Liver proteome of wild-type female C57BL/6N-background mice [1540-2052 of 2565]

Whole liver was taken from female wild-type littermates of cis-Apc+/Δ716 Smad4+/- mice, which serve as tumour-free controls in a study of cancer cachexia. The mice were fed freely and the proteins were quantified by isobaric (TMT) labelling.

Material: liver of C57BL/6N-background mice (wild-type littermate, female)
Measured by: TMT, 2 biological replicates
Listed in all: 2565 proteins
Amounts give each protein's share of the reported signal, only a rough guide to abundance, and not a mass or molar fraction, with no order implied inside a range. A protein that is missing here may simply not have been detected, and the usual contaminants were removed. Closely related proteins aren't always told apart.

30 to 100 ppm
gene	protein
Aacs	Acetoacetyl-CoA synthetase
Ablim1	Actin-binding LIM protein 1
Abracl	Costars family protein ABRACL
Acot2	Acyl-coenzyme A thioesterase 2, mitochondrial
Acp6	Lysophosphatidic acid phosphatase type 6
Adprs	ADP-ribosylhydrolase ARH3
Afdn	Afadin
Afg3l2	Mitochondrial inner membrane m-AAA protease component AFG3L2
Aimp1	Aminoacyl tRNA synthase complex-interacting multifunctional protein 1
Akr1c18	Aldo-keto reductase family 1 member C18
Alcam	CD166 antigen
Alyref	THO complex subunit 4
Aox1	Aldehyde oxidase 1
Ap2a1	AP-2 complex subunit alpha-1
Api5	Apoptosis inhibitor 5
Apoo	MICOS complex subunit Mic26
Aqp1	Aquaporin-1
Arfgef1	Brefeldin A-inhibited guanine nucleotide-exchange protein 1
Arl1	ADP-ribosylation factor-like protein 1
Arl6ip1	ADP-ribosylation factor-like protein 6-interacting protein 1
Arpc1a	Actin-related protein 2/3 complex subunit 1A
Atg7	Ubiquitin-like modifier-activating enzyme ATG7
Atp2a1	Sarcoplasmic/endoplasmic reticulum calcium ATPase 1
Atp6v1a	V-type proton ATPase catalytic subunit A
Bag3	BAG family molecular chaperone regulator 3
Baiap2	BAR/IMD domain-containing adapter protein 2
Bche	Cholinesterase
Bclaf1	Bcl-2-associated transcription factor 1
Birc6	Dual E2 ubiquitin-conjugating enzyme/E3 ubiquitin-protein ligase BIRC6
Bola1	BolA-like protein 1
Bola2	BolA-like protein 2
Capza1	F-actin-capping protein subunit alpha-1
Cd302	CD302 antigen
Cdc37	Hsp90 co-chaperone Cdc37
Cdh2	Cadherin-2
Cgn	Cingulin
Chordc1	Cysteine and histidine-rich domain-containing protein 1
Ckb	Creatine kinase B-type
Clec4f	C-type lectin domain family 4 member F
Clint1	Clathrin interactor 1
Col4a1	Collagen alpha-1(IV) chain
Col4a2	Collagen alpha-2(IV) chain
Copg2	Coatomer subunit gamma-2
Cops2	COP9 signalosome complex subunit 2
Cops4	COP9 signalosome complex subunit 4
Cops5	COP9 signalosome complex subunit 5
Copz1	Coatomer subunit zeta-1
Coq3	Ubiquinone biosynthesis O-methyltransferase, mitochondrial
Creld2	Protein disulfide isomerase Creld2
Crocc	Rootletin
Crybb3	Beta-crystallin B3
Cryzl2	Quinone oxidoreductase-like protein 2
Csrp3	Cysteine and glycine-rich protein 3
Cul1	Cullin-1
Cul2	Cullin-2
Cyp7b1	Cytochrome P450 7B1
Dap	Death-associated protein 1
Dap3	Small ribosomal subunit protein mS29
Dctn2	Dynactin subunit 2
Defa20	Alpha-defensin 20
Dera	Deoxyribose-phosphate aldolase
Des	Desmin
Ece1	Endothelin-converting enzyme 1
Eef1e1	Eukaryotic translation elongation factor 1 epsilon-1
Eif3k	Eukaryotic translation initiation factor 3 subunit K
Emc8	ER membrane protein complex subunit 8
Epb41	Protein 4.1
Erfe	Erythroferrone
Erlin2	Erlin-2
Etnppl	Ethanolamine-phosphate phospho-lyase
Fdxr	NADPH:adrenodoxin oxidoreductase, mitochondrial
Flad1	FAD synthase
Flot1	Flotillin-1
Fndc3b	Fibronectin type III domain-containing protein 3B
Gabarapl1	Gamma-aminobutyric acid receptor-associated protein-like 1
Gch1	GTP cyclohydrolase 1
Gfus	GDP-L-fucose synthase
Gna11	Guanine nucleotide-binding protein subunit alpha-11
Gnpda1	Glucosamine-6-phosphate deaminase 1
Hacd2	Very-long-chain (3R)-3-hydroxyacyl-CoA dehydratase 2
Hexa	Beta-hexosaminidase subunit alpha
Hexb	Beta-hexosaminidase subunit beta
Hmbs	Porphobilinogen deaminase
Hmox2	Heme oxygenase 2
Hnrnpa0	Heterogeneous nuclear ribonucleoprotein A0
Hspa1a	Heat shock 70 kDa protein 1A
Ido2	Indoleamine 2,3-dioxygenase 2
Isyna1	Inositol-3-phosphate synthase 1
Itih3	Inter-alpha-trypsin inhibitor heavy chain H3
Kras	GTPase KRas
L2hgdh	L-2-hydroxyglutarate dehydrogenase, mitochondrial
L3hypdh	Trans-L-3-hydroxyproline dehydratase
Lbr	Delta(14)-sterol reductase LBR
Lonp2	Lon protease homolog 2, peroxisomal
Lsm8	U6 snRNA-associated Sm-like protein LSm8
Luc7l2	Putative RNA-binding protein Luc7-like 2
Lyplal1	Lysophospholipase-like protein 1
Macrod1	ADP-ribose glycohydrolase MACROD1
Maip1	m-AAA protease-interacting protein 1, mitochondrial
Man1a1	Mannosyl-oligosaccharide 1,2-alpha-mannosidase IA
Mapre1	Microtubule-associated protein RP/EB family member 1
Mcts1	Malignant T-cell-amplified sequence 1
Metap2	Methionine aminopeptidase 2
Mia3	Transport and Golgi organization protein 1 homolog
Mpdu1	Mannose-P-dolichol utilization defect 1 protein
Mrps28	Small ribosomal subunit protein bS1m
Mrps5	Small ribosomal subunit protein uS5m
Mtco1	Cytochrome c oxidase subunit 1
Mtx2	Metaxin-2
Myo1d	Unconventional myosin-Id
Myo6	Unconventional myosin-VI
Nap1l1	Nucleosome assembly protein 1-like 1
Nap1l4	Nucleosome assembly protein 1-like 4
Ndufa11	NADH dehydrogenase [ubiquinone] 1 alpha subcomplex subunit 11
Ndufb9	NADH dehydrogenase [ubiquinone] 1 beta subcomplex subunit 9
Nln	Neurolysin, mitochondrial
Nolc1	Nucleolar and coiled-body phosphoprotein 1
Npc2	NPC intracellular cholesterol transporter 2
Nploc4	Nuclear protein localization protein 4 homolog
Nrdc	Nardilysin
Nucks1	Nuclear ubiquitous casein and cyclin-dependent kinase substrate 1
Nudt12	NAD-capped RNA hydrolase NUDT12
Nudt2	Bis(5'-nucleosyl)-tetraphosphatase [asymmetrical]
Pacsin2	Protein kinase C and casein kinase substrate in neurons protein 2
Pacsin3	Protein kinase C and casein kinase II substrate protein 3
Paqr9	Membrane progesterone receptor epsilon
Pdhx	Pyruvate dehydrogenase protein X component, mitochondrial
Pdk1	[Pyruvate dehydrogenase (acetyl-transferring)] kinase isozyme 1, mitochondrial
Pex16	Peroxisomal membrane protein PEX16
Pex19	Peroxisomal biogenesis factor 19
Pgm2	Phosphopentomutase
Pgm3	Phosphoacetylglucosamine mutase
Pgrmc2	Membrane-associated progesterone receptor component 2
Pitpnb	Phosphatidylinositol transfer protein beta isoform
Plaa	Phospholipase A-2-activating protein
Plbd1	Phospholipase B-like 1
Pnpt1	Polyribonucleotide nucleotidyltransferase 1, mitochondrial
Ppcs	Phosphopantothenate--cysteine ligase
Psme3	Proteasome activator complex subunit 3
Ptbp3	Polypyrimidine tract-binding protein 3
Q8VE95	UPF0598 protein C8orf82 homolog
Rab5a	Ras-related protein Rab-5A
Rangap1	Ran GTPase-activating protein 1
Rap1b	Ras-related protein Rap-1b
Rbbp9	Serine hydrolase RBBP9
Rbm14	RNA-binding protein 14
Rbx1	E3 ubiquitin-protein ligase RBX1
Rnase4	Ribonuclease 4
Rnaset2a	Ribonuclease T2-A
Rnf114	E3 ubiquitin-protein ligase RNF114
Rsu1	Ras suppressor protein 1
Rtn3	Reticulon-3
S100a11	Protein S100-A11
S100a6	Protein S100-A6
Saa2	Serum amyloid A-2 protein
Sarnp	SAP domain-containing ribonucleoprotein
Scarb1	Scavenger receptor class B member 1
Sec23b	Protein transport protein Sec23B
Sel1l	Protein sel-1 homolog 1
Serpina1e	Alpha-1-antitrypsin 1-5
Serpinf2	Alpha-2-antiplasmin
Sf3a3	Splicing factor 3A subunit 3
Sf3b3	Splicing factor 3B subunit 3
Sfxn5	Sideroflexin-5
Shpk	Sedoheptulokinase
Slc25a21	Mitochondrial 2-oxodicarboxylate carrier
Slc6a13	Sodium- and chloride-dependent GABA transporter 2
Slirp	SRA stem-loop-interacting RNA-binding protein, mitochondrial
Snrnp200	U5 small nuclear ribonucleoprotein 200 kDa helicase
Snrpg	Small nuclear ribonucleoprotein G
Snx12	Sorting nexin-12
Sorbs1	Sorbin and SH3 domain-containing protein 1
Spryd4	SPRY domain-containing protein 4
Sri	Sorcin
Srp54	Signal recognition particle subunit SRP54
Srsf6	Serine/arginine-rich splicing factor 6
Tm9sf3	Transmembrane 9 superfamily member 3
Tmed4	Transmembrane emp24 domain-containing protein 4
Tmem167a	Protein kish-A
Tmem33	Transmembrane protein 33
Tmem97	Sigma intracellular receptor 2
Tnpo1	Transportin-1
Tpk1	Thiamine pyrophosphokinase 1
Tpr	Nucleoprotein TPR
Txnrd2	Thioredoxin reductase 2, mitochondrial
Uba2	SUMO-activating enzyme subunit 2
Umps	Uridine 5'-monophosphate synthase
Upf1	Regulator of nonsense transcripts 1
Usp9x	Ubiquitin carboxyl-terminal hydrolase 9X
Vps36	Vacuolar protein-sorting-associated protein 36
Vtn	Vitronectin
Wars1	Tryptophan--tRNA ligase, cytoplasmic
Wbp2	WW domain-binding protein 2
Xpo7	Exportin-7

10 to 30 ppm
gene	name
Abcc3	ATP-binding cassette sub-family C member 3
Abcd2	ATP-binding cassette sub-family D member 2
Abhd11	sn-1-specific diacylglycerol lipase ABHD11
Abhd12	Lysophosphatidylserine lipase ABHD12
Acin1	Apoptotic chromatin condensation inducer in the nucleus
Acot3	Acyl-coenzyme A thioesterase 3
Acot4	Peroxisomal succinyl-coenzyme A thioesterase
Acot7	Cytosolic acyl coenzyme A thioester hydrolase
Acox3	Peroxisomal acyl-coenzyme A oxidase 3
Acsf3	Malonate--CoA ligase ACSF3, mitochondrial
Adh4	All-trans-retinol dehydrogenase [NAD(+)] ADH4
Adrm1	Proteasomal ubiquitin receptor ADRM1
Aip	AH receptor-interacting protein
Ak4	Adenylate kinase 4, mitochondrial
Akt1s1	Proline-rich AKT1 substrate 1
Anp32e	Acidic leucine-rich nuclear phosphoprotein 32 family member E
Apip	Methylthioribulose-1-phosphate dehydratase
Apoh	Beta-2-glycoprotein 1
Arfgef2	Brefeldin A-inhibited guanine nucleotide-exchange protein 2
Arfip1	Arfaptin-1
Arl6ip5	PRA1 family protein 3
Arl8b	ADP-ribosylation factor-like protein 8B
Aspscr1	Tether containing UBX domain for GLUT4
Atad1	Outer mitochondrial transmembrane helix translocase
Atp1b3	Sodium/potassium-transporting ATPase subunit beta-3
Atp6v1b2	V-type proton ATPase subunit B, brain isoform
Atxn2	Ataxin-2
Bcl2l13	Bcl-2-like protein 13
Bhmt2	S-methylmethionine--homocysteine S-methyltransferase BHMT2
Blvra	Biliverdin reductase A
Btd	Biotinidase
Btf3	Transcription factor BTF3
C1rl	Complement C1r subcomponent-like protein
C8a	Complement component C8 alpha chain
Capn1	Calpain-1 catalytic subunit
Casp6	Caspase-6
Casp8	Caspase-8
Cast	Calpastatin
Cavin2	Caveolae-associated protein 2
Ccar1	Cell division cycle and apoptosis regulator protein 1
Cd47	Leukocyte surface antigen CD47
Cdc5l	Cell division cycle 5-like protein
Cdv3	Protein CDV3
Cfb	Complement factor B
Chmp1b1	Charged multivesicular body protein 1B1
Chmp5	Charged multivesicular body protein 5
Chp1	Calcineurin B homologous protein 1
Clasp2	CLIP-associating protein 2
Cmc2	COX assembly mitochondrial protein 2 homolog
Coa6	Cytochrome c oxidase assembly factor 6 homolog
Col18a1	Collagen alpha-1(XVIII) chain
Col1a2	Collagen alpha-2(I) chain
Commd3	COMM domain-containing protein 3
Cops3	COP9 signalosome complex subunit 3
Cops6	COP9 signalosome complex subunit 6
Coq7	NADPH-dependent 3-demethoxyubiquinone 3-hydroxylase, mitochondrial
Cox6a1	Cytochrome c oxidase subunit 6A1, mitochondrial
Crk	Adapter molecule crk
Cryl1	Lambda-crystallin homolog
Csnk2b	Casein kinase II subunit beta
Cyfip1	Cytoplasmic FMR1-interacting protein 1
Cyp2b19	Cytochrome P450 2B19
Cyp2d11	Cytochrome P450 2D11
Cyp39a1	24-hydroxycholesterol 7-alpha-hydroxylase
Cyp3a25	Cytochrome P450 3A25
Cyp4a12a	Cytochrome P450 4A12A
Dazap1	DAZ-associated protein 1
Dcakd	Dephospho-CoA kinase domain-containing protein
Dcun1d1	DCN1-like protein 1
Ddx17	Probable ATP-dependent RNA helicase DDX17
Ddx6	Probable ATP-dependent RNA helicase DDX6
Denr	Density-regulated protein
Deptor	DEP domain-containing mTOR-interacting protein
Derl1	Derlin-1
Dkc1	H/ACA ribonucleoprotein complex subunit DKC1
Dlg1	Disks large homolog 1
Dnajb4	DnaJ homolog subfamily B member 4
Dpp7	Dipeptidyl peptidase 2
Dsc2	Desmocollin-2
Dtx3l	E3 ubiquitin-protein ligase DTX3L
Dync1li1	Cytoplasmic dynein 1 light intermediate chain 1
Eea1	Early endosome antigen 1
Eftud2	116 kDa U5 small nuclear ribonucleoprotein component
Ehd1	EH domain-containing protein 1
Eif2a	Eukaryotic translation initiation factor 2A
Eif2s3y	Eukaryotic translation initiation factor 2 subunit 3, Y-linked
Eif4g3	Eukaryotic translation initiation factor 4 gamma 3
Emc2	ER membrane protein complex subunit 2
Emc3	ER membrane protein complex subunit 3
Endog	Endonuclease G, mitochondrial
Eny2	Transcription and mRNA export factor ENY2
Epn1	Epsin-1
Eps15	Epidermal growth factor receptor substrate 15
Ergic1	Endoplasmic reticulum-Golgi intermediate compartment protein 1
Ergic3	Endoplasmic reticulum-Golgi intermediate compartment protein 3
Esyt1	Extended synaptotagmin-1
Etnk2	Ethanolamine kinase 2
Fads1	Acyl-CoA (8-3)-desaturase
Fcgr2	Low affinity immunoglobulin gamma Fc region receptor II
Fgl1	Fibrinogen-like protein 1
Flot2	Flotillin-2
Fmo2	Dimethylaniline monooxygenase [N-oxide-forming] 2
Fmo4	Dimethylaniline monooxygenase [N-oxide-forming] 4
Fxr1	RNA-binding protein FXR1
Gadd45gip1	Large ribosomal subunit protein mL64
Gart	Trifunctional purine biosynthetic protein adenosine-3
Gda	Guanine deaminase
Glg1	Golgi apparatus protein 1
Gmppa	Mannose-1-phosphate guanylyltransferase regulatory subunit alpha
Gmppb	Mannose-1-phosphate guanylyltransferase catalytic subunit beta
Gnas	Guanine nucleotide-binding protein G(s) subunit alpha isoforms short
Gopc	Golgi-associated PDZ and coiled-coil motif-containing protein
H1-1	Histone H1.1
H2-Q10	H-2 class I histocompatibility antigen, Q10 alpha chain
H2bc1	Histone H2B type 1-A
Hdac1	Histone deacetylase 1
Hectd1	E3 ubiquitin-protein ligase HECTD1
Hmox1	Heme oxygenase 1
Hnrnpdl	Heterogeneous nuclear ribonucleoprotein D-like
Hnrnpll	Heterogeneous nuclear ribonucleoprotein L-like
Hnrnpul1	Heterogeneous nuclear ribonucleoprotein U-like protein 1
Hpcal1	Hippocalcin-like protein 1
Hspa4l	Heat shock 70 kDa protein 4L
Hsph1	Heat shock protein 105 kDa
Huwe1	E3 ubiquitin-protein ligase HUWE1
Hykk	Hydroxylysine kinase
Idh3g	Isocitrate dehydrogenase [NAD] subunit gamma 1, mitochondrial
Idnk	Probable gluconokinase
Ighg2b	Immunoglobulin heavy constant gamma 2B
Ilf2	Interleukin enhancer-binding factor 2
Impa1	Inositol monophosphatase 1
Impdh2	Inosine-5'-monophosphate dehydrogenase 2
Insr	Insulin receptor
Ipo9	Importin-9
Itih1	Inter-alpha-trypsin inhibitor heavy chain H1
Itih2	Inter-alpha-trypsin inhibitor heavy chain H2
Itpr2	Inositol 1,4,5-trisphosphate-gated calcium channel ITPR2
Jagn1	Protein jagunal homolog 1
Jak2	Tyrosine-protein kinase JAK2
Kdelr1	ER lumen protein-retaining receptor 1
Kpna3	Importin subunit alpha-4
Lgals3bp	Galectin-3-binding protein
Lims1	LIM and senescent cell antigen-like-containing domain protein 1
Lpgat1	Acyl-CoA:lysophosphatidylglycerol acyltransferase 1
Lpp	Lipoma-preferred partner homolog
Ltf	Lactotransferrin
Lum	Lumican
Lyn	Tyrosine-protein kinase Lyn
Macf1	Microtubule-actin cross-linking factor 1, isoforms 1/2/3/4
Man2b2	Epididymis-specific alpha-mannosidase
Map4	Microtubule-associated protein 4
Marcks	Myristoylated alanine-rich C-kinase substrate
Mcu	Calcium uniporter protein, mitochondrial
Mdp1	Magnesium-dependent phosphatase 1
Memo1	Protein MEMO1
Metap1	Methionine aminopeptidase 1
Mgll	Monoglyceride lipase
Mmab	Corrinoid adenosyltransferase MMAB
Mov10	Putative helicase MOV-10
Mpi	Mannose-6-phosphate isomerase
Mpv17	Mitochondrial inner membrane protein Mpv17
Mrpl28	Large ribosomal subunit protein bL28m
Mrpl3	Large ribosomal subunit protein uL3m
Mrpl38	Large ribosomal subunit protein mL38
Mrpl9	Large ribosomal subunit protein bL9m
Mrps2	Small ribosomal subunit protein uS2m
Mrps23	Small ribosomal subunit protein mS23
Mrps27	Small ribosomal subunit protein mS27
Mrps9	Small ribosomal subunit protein uS9m
Mrrf	Ribosome-recycling factor, mitochondrial
Mt1	Metallothionein-1
Mta2	Metastasis-associated protein MTA2
Mtnd5	NADH-ubiquinone oxidoreductase chain 5
Mvk	Mevalonate kinase
Mybbp1a	Myb-binding protein 1A
Mycbp	c-Myc-binding protein
Myg1	MYG1 exonuclease
Myh10	Myosin-10
Nags	N-acetylglutamate synthase, mitochondrial
Nans	N-acetylneuraminate-9-phosphate synthase
Nat2	Arylamine N-acetyltransferase 2
Nceh1	Neutral cholesterol ester hydrolase 1
Nckap1	Nck-associated protein 1
Ndrg1	Protein NDRG1
Ndufaf1	Complex I intermediate-associated protein 30, mitochondrial
Nlrx1	NLR family member X1
Nmi	N-myc-interactor
Nmral1	NmrA-like family domain-containing protein 1
Npepl1	Probable aminopeptidase NPEPL1
Npepps	Puromycin-sensitive aminopeptidase
Nsf	Vesicle-fusing ATPase
Nsun2	RNA cytosine C(5)-methyltransferase NSUN2
Nt5c	5'(3')-deoxyribonucleotidase, cytosolic type
Nub1	NEDD8 ultimate buster 1
Nudt21	Cleavage and polyadenylation specificity factor subunit 5
Numb	Protein numb homolog
Nup155	Nuclear pore complex protein Nup155
Nutf2	Nuclear transport factor 2
Ociad2	OCIA domain-containing protein 2
Odr4	Protein odr-4 homolog
Orm2	Alpha-1-acid glycoprotein 2
Os9	Protein OS-9
Osbpl1a	Oxysterol-binding protein-related protein 1
Ostf1	Osteoclast-stimulating factor 1
Oxsm	3-oxoacyl-[acyl-carrier-protein] synthase, mitochondrial
Oxsr1	Serine/threonine-protein kinase OSR1
Pafah2	Platelet-activating factor acetylhydrolase 2, cytoplasmic
Paip1	Polyadenylate-binding protein-interacting protein 1
Pam16	Mitochondrial import inner membrane translocase subunit TIM16
Parp9	Protein mono-ADP-ribosyltransferase PARP9
Pef1	Peflin
Pepd	Xaa-Pro dipeptidase
Pex14	Peroxisomal membrane protein PEX14
Pgam5	Serine/threonine-protein phosphatase PGAM5, mitochondrial
Pir	Pirin
Pla2g15	Lysosomal phospholipase A and acyltransferase
Pld3	5'-3' exonuclease PLD3
Pmpcb	Mitochondrial-processing peptidase subunit beta
Poldip2	Polymerase delta-interacting protein 2
Pon2	Serum paraoxonase/arylesterase 2
Ppm1b	Protein phosphatase 1B
Ppp6c	Serine/threonine-protein phosphatase 6 catalytic subunit
Ppp6r3	Serine/threonine-protein phosphatase 6 regulatory subunit 3
Prkar1a	cAMP-dependent protein kinase type I-alpha regulatory subunit
Prkra	Interferon-inducible double-stranded RNA-dependent protein kinase activator A
Prorsd1	Prolyl-tRNA synthetase associated domain-containing protein 1
Prpf8	Pre-mRNA-processing-splicing factor 8
Ptcd3	Small ribosomal subunit protein mS39
Ptgr1	Prostaglandin reductase 1
Ptpn11	Tyrosine-protein phosphatase non-receptor type 11
Ptprd	Receptor-type tyrosine-protein phosphatase delta
Purb	Transcriptional regulator protein Pur-beta
Pym1	Partner of Y14 and mago
Rab8b	Ras-related protein Rab-8B
Rabl3	Rab-like protein 3
Rai14	Ankycorbin
Raly	RNA-binding protein Raly
Ranbp2	E3 SUMO-protein ligase RanBP2
Rapgef4	Rap guanine nucleotide exchange factor 4
Rbm17	Splicing factor 45
Rbm39	RNA-binding protein 39
Rbm47	RNA-binding protein 47
Rbm8a	RNA-binding protein 8A
Rbp4	Retinol-binding protein 4
Rhog	Rho-related GTP-binding protein RhoG
Rpe	Ribulose-phosphate 3-epimerase
Rpl22l1	Ribosomal protein eL22-like 1
Rps27l	Small ribosomal subunit protein eS27-like
Rras	Ras-related protein R-Ras
S100a8	Protein S100-A8
Sae1	SUMO-activating enzyme subunit 1
Safb	Scaffold attachment factor B1
Safb2	Scaffold attachment factor B2
Sar1a	Small COPII coat GTPase SAR1A
Sart3	Spliceosome associated factor 3, U4/U6 recycling protein
Sbf1	Myotubularin-related protein 5
Scrn3	Secernin-3
Sdf2	Stromal cell-derived factor 2
Sdr39u1	Epimerase family protein SDR39U1
Sec16a	Protein transport protein Sec16A
Serpinb6	Serpin B6
Serping1	Plasma protease C1 inhibitor
Sf3b6	Splicing factor 3B subunit 6
Siae	Sialate O-acetylesterase
Sigmar1	Sigma non-opioid intracellular receptor 1
Slc16a1	Monocarboxylate transporter 1
Slc25a42	Mitochondrial coenzyme A transporter SLC25A42
Slc4a1	Band 3 anion transport protein
Slmap	Sarcolemmal membrane-associated protein
Snap23	Synaptosomal-associated protein 23
Snrpb2	U2 small nuclear ribonucleoprotein B''
Snrpe	Small nuclear ribonucleoprotein E
Sntb1	Beta-1-syntrophin
Sorbs2	Sorbin and SH3 domain-containing protein 2
Srm	Spermidine synthase
Srrt	Serrate RNA effector molecule homolog
Srsf10	Serine/arginine-rich splicing factor 10
Stab2	Stabilin-2
Stk26	Serine/threonine-protein kinase 26
Sugct	Succinyl-CoA:glutarate CoA-transferase
Sult2a1	Sulfotransferase 2A1
Sumo2	Small ubiquitin-related modifier 2
Sypl1	Synaptophysin-like protein 1
Tap2	Antigen peptide transporter 2
Tbrg4	FAST kinase domain-containing protein 4
Tfr2	Transferrin receptor protein 2
Thbs1	Thrombospondin-1
Them4	Acyl-coenzyme A thioesterase THEM4
Timm10	Mitochondrial import inner membrane translocase subunit Tim10
Timm23	Mitochondrial import inner membrane translocase subunit Tim23
Timm8b	Mitochondrial import inner membrane translocase subunit Tim8 B
Tinagl1	Tubulointerstitial nephritis antigen-like
Tmem126a	Transmembrane protein 126A
Tmem30a	Cell cycle control protein 50A
Tmem38b	Trimeric intracellular cation channel type B
Tmlhe	Trimethyllysine dioxygenase, mitochondrial
Tmpo	Lamina-associated polypeptide 2, isoforms alpha/zeta
Tmx2	Thioredoxin-related transmembrane protein 2
Tmx4	Thioredoxin-related transmembrane protein 4
Tor1aip1	Torsin-1A-interacting protein 1
Tra2b	Transformer-2 protein homolog beta
Tspan9	Tetraspanin-9
Tubal3	Tubulin alpha chain-like 3
Tymp	Thymidine phosphorylase
U2surp	U2 snRNP-associated SURP motif-containing protein
Uap1l1	UDP-N-acetylhexosamine pyrophosphorylase-like protein 1
Uba3	NEDD8-activating enzyme E1 catalytic subunit
Uba5	Ubiquitin-like modifier-activating enzyme 5
Uba52	Ubiquitin-ribosomal protein eL40 fusion protein
Ube2g1	Ubiquitin-conjugating enzyme E2 G1
Ubxn4	UBX domain-containing protein 4
Uchl3	Ubiquitin carboxyl-terminal hydrolase isozyme L3
Uchl5	Ubiquitin carboxyl-terminal hydrolase isozyme L5
Ufd1	Ubiquitin recognition factor in ER-associated degradation protein 1
Usp4	Ubiquitin carboxyl-terminal hydrolase 4
Vamp7	Vesicle-associated membrane protein 7
Vkorc1l1	Vitamin K epoxide reductase complex subunit 1-like protein 1
Wdr18	WD repeat-containing protein 18
Xrcc6	X-ray repair cross-complementing protein 6